## IYO – Transcriptional elongation regulator MINIYO in Arabidopsis thaliana

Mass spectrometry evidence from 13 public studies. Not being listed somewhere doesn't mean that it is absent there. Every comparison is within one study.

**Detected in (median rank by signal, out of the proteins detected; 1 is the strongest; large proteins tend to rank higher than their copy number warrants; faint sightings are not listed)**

- cultured cells; no. 1400 of 5100 (2 studies, 1300 to 1500)
- seedling; no. 3000 of 5800 (5 studies, 2100 to 4200)
- root; no. 4000 of 7800 (2 studies, 3700 to 4300)
- seed; no. 4800 of 7800 (1 study)

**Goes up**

- Arabidopsis thaliana suspension cell cultures; phosphate vs phosphite: 1.6× (n=4)
- seeds of Arabidopsis thaliana accession Cvi-0 vs seeds of Arabidopsis thaliana accession Col-0; Cvi-0 vs Col-0, imbibed seeds, polysomal fraction: 2.3× (n=3)
- Arabidopsis thaliana plants; nitrogen starvation vs control with nitrogen, in atg7 knockout: 2.2× (n=4)

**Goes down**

- Arabidopsis thaliana plants; carbon starvation vs control with carbon, in atg5 knockout: 4× (n=4)
- Arabidopsis thaliana plants; carbon starvation vs control with carbon, in atg7 knockout: quantified only in atg7 control (n=4)
- Arabidopsis thaliana plants; carbon starvation vs control with carbon, in atg8 nine-gene mutant: quantified only in atg8 control (n=4)

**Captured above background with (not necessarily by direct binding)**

- streptavidin pull-downs from biotin-treated Arabidopsis thaliana seedlings expressing TurboID fusions; RSB-TurboID pull-down vs YFP-TurboID control: 4.6× (n=3)